NAD dependent epimerase/dehydratase (CNAG_02673), Cryptococcus neoformans [J9VN50]

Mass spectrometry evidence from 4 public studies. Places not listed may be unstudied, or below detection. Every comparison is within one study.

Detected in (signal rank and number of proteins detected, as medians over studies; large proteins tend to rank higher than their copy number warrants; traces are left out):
- cultured cells	#220 of 2700 (3 studies, 180 to 230)

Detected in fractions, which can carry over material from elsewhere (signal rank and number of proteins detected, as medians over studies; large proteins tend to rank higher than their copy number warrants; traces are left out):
- cultured cells, cytoplasm	#32 of 820 (1 study)

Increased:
- Cryptococcus neoformans KN99 cells | DMEM at 37°C and 5% CO2 vs YPD at 30°C, wild type | 1.6x (n=4)